== MMAR_1129 (PPE family protein), Mycobacterium marinum ==

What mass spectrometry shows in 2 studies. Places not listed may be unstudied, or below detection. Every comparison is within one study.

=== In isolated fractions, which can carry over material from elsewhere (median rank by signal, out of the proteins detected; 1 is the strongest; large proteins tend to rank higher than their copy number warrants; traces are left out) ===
cultured cells, culture medium — #270 of 1800 (1 study)

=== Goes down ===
pecA/pecB/pecC triple frameshift mutant vs wild type — surface-associated protein fraction (Genapol X-080 extract) of Mycobacterium marinum cultures — 3.3× (n=3)
pecA/pecB/pecC triple frameshift mutant vs pecA deletion mutant — surface-associated protein fraction (Genapol X-080 extract) of Mycobacterium marinum cultures — 5.1× (n=3)